Title: Sus scrofa Non-specific serine/threonine protein kinase (CSNK1G2)

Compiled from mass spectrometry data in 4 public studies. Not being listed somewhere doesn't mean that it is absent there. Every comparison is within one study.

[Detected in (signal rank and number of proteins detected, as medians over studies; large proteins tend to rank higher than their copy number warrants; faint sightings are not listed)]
sperm | rank 450 of 1700 (1 study)
sperm | rank 710 of 1500 (2 studies, 590 to 830)
pancreatic ductal organoids | rank 4000 of 8300 (1 study)